== Proteome of mouse flexor digitorum brevis muscle (1 to 332 of 1663) ==

The flexor digitorum brevis (FDB) is a small intrinsic muscle in the sole of the mouse foot. It keeps producing force under ischemia or anoxia, unlike other hindlimb muscles such as the EDL and soleus. Whole FDB muscles were profiled by isobaric-tag (TMT) mass spectrometry alongside those two muscles.

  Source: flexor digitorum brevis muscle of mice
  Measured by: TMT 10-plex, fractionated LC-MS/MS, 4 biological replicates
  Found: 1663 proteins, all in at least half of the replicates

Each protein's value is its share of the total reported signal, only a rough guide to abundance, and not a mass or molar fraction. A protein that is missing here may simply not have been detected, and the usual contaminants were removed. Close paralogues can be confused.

Gene,Amount (ppm)
Ttn,180000
Myh1,32000
Myl11,13000
Atp2a1,13000
Myh7,13000
Fbn1,10000
Flnc,10000
Ckm,9100
Ca3,9000
Actn2,8800
Gapdh,8000
Obscn,7800
Aldoa,7700
Tnni2,7500
Myl1,7400
Pygm,6600
Fhl1,6200
Tnnc2,6100
Col1a1,5700
Pvalb,5500
Myom3,5500
Ryr1,5100
Eno3,5000
Vim,5000
Mb,4900
Actn3,4900
Lmna,4700
Col1a2,4700
Myl6b,4600
Klhl41,4600
Des,4600
Pgk1,4300
Col12a1,4300
Flna,3900
Anxa2,3900
Atp5f1a,3800
Ldha,3800
Aco2,3700
Srl,3700
Vcl,3500
Atp1a2,3500
Dmd,3500
Naca,3300
Anxa6,3300
Gpi,3200
Tpm2,3200
Coch,3100
Pgm1,3100
Lama2,3000
Atp5f1b,3000
Casq1,2900
Dcn,2900
Sptan1,2800
Col6a1,2800
Myh11,2700
Mdh2,2700
Lum,2700
Hspa8,2700
Lamc1,2600
Tpi1,2600
Pfkm,2400
Tagln,2400
Prx,2400
Eef2,2400
Col6a2,2400
Ak1,2300
Hspg2,2300
Trdn,2300
Vcp,2300
Myh8,2200
Hspb1,2100
Tpm1,2000
Thbs4,2000
Cavin1,2000
Nefm,2000
Plin4,2000
Eno1,2000
Got2,1900
Myot,1900
Anxa5,1900
Vdac1,1900
Immt,1800
Hspa5,1800
Myoz1,1800
Myl2,1800
Eef1a2,1800
Bgn,1800
Acta1,1800
Nefl,1800
Sptbn1,1800
Prelp,1800
Dync1h1,1700
Serpinb6,1700
Ogdh,1700
Hadha,1700
Tnnc1,1700
Fmod,1600
Pgam2,1600
Map4,1600
Mdh1,1600
Ppia,1600
Ampd1,1600
Csrp3,1500
Park7,1500
Synm,1500
Aspn,1500
Myoc,1500
Uba1,1500
Bin1,1500
Sucla2,1500
Nnt,1400
Hspa4,1400
Hba,1400
P4hb,1400
Lamb2,1400
Ywhae,1400
Cs,1400
Tppp3,1300
Sptb,1300
Ugp2,1300
Hbb-b1,1300
Smyd1,1300
Slc25a12,1300
Cltc,1300
Eprs1,1300
Adss1,1300
Slc25a4,1300
Ndufs1,1300
Hspd1,1300
Slc25a3,1300
Dld,1300
Nrap,1300
Pdha1,1200
Mbp,1200
Acsl1,1200
Pdlim3,1200
Acadvl,1200
Actb,1200
Cfl2,1200
Tnni1,1200
Ckmt2,1200
Ywhaz,1200
Glud1,1200
Ndrg2,1200
Gpd1,1200
Lmcd1,1200
Ncl,1200
Calm2,1100
Hsp90ab1,1100
Atp5pd,1100
Hadhb,1100
Hpx,1100
Atp5po,1100
Idh3a,1100
Eef1a1,1100
Uqcrc2,1100
Acat1,1100
Actn1,1100
Prph,1100
Fn1,1100
H4c1,1100
Got1,1100
Apoa1,1100
Sdha,1100
Myh9,1100
Hk2,1000
Msn,1000
Vdac2,1000
Uchl1,1000
Idh1,1000
Fhl3,1000
Pdia3,1000
Jph1,1000
Bag3,1000
Ppp2r1a,1000
Trim72,970
Atp5f1c,970
Lmnb1,960
Ldhb,960
Hspa9,960
Akr1b1,940
H1-2,940
Lamb1,930
Etfb,920
Col3a1,920
Pzp,920
Pdhb,920
Prdx1,910
Synpo2,910
Atp1b1,900
Tln1,900
Tgfbi,900
Comp,890
Ndufv1,890
Fabp4,890
Txn,880
Mpz,870
Hnrnpa2b1,870
Atp5pb,870
Cdh13,870
C3,870
Kng1,870
Gys1,860
Cmbl,860
Wdr1,840
Myoz2,840
Uqcrfs1,840
Stip1,830
Uqcrc1,830
Myl6,830
Acyp2,820
Gstm1,820
Cfl1,820
H1-5,820
Acaa2,810
Calr,810
Mug1,810
Cryab,800
Adh5,790
Xirp2,780
Gsn,780
Rps3,780
Fh,780
Rps3a,780
Ywhag,760
Angptl7,760
Ldb3,760
Hmgb1,760
S100a4,750
Cacna2d1,750
Pacsin3,740
Aldh6a1,740
Epb41l2,740
Ttr,730
Vdac3,730
Gstp1,730
Hspb7,720
Hadh,720
Dpt,710
Tufm,710
Tuba1b,710
Lgals1,700
Rdx,700
Mybph,690
Nipsnap2,690
Anxa7,690
Cmya5,690
Atp5pf,680
H1-0,670
Pbxip1,670
Lrpprc,660
Csrp1,660
Serpina3k,660
Ndufa9,650
Etfdh,650
Etfa,650
Phb2,650
Tpt1,640
Cpt1b,640
Cox4i1,640
Pdlim1,630
Ndufb10,630
Pebp1,630
Inmt,630
Hspe1,630
Rnh1,630
Tagln2,620
Ehd2,620
Hnrnpu,610
Nid1,610
Dlat,610
Dpysl2,610
Hsp90b1,610
Sod1,600
Serbp1,600
Ogn,600
Speg,600
Dstn,590
Sdhb,590
Cnn1,590
Prdx6,590
Ndufa10,580
Tgm2,580
Banf1,580
Pkm,580
Eef1g,570
Xirp1,570
Anxa11,570
Ppp1r3a,570
Hspb8,570
Kera,570
Phb1,570
Cox5b,560
Actn4,560
Gbe1,560
Echs1,560
Rpl4,560
Snta1,550
Acadl,550
Prdx2,550
Ivd,550
Chchd3,540
Atp1a1,540
Ndufa2,540
Cct8,530
Ppp1r12b,530
Eci1,530
Tuba4a,530
S100a6,530
Dnaja4,530
Klhl40,530
Aldh2,520
Rpl5,520
Gsto1,520
Unc45b,520
Prdx3,510
F13a1,510
Fermt2,510
Tpm4,510
Nampt,510
Cox5a,510
Gyg1,510
Arhgdia,510
Slc25a11,510
Ndufa4,500
Tmod4,500
Cav1,500
Acadm,490
Ndufs4,490
Ddb1,490
Slmap,490
Myh3,490

Myosin heavy chains Myh1 (type IIx) and Myh7 (type I) both rank high, indicating a mixed fibre composition. Extracellular matrix proteins are unusually prominent, including collagens I and XII, fibrillin-1, cochlin and laminin alpha-2, together with vimentin. This likely reflects tendon and connective tissue in this small muscle.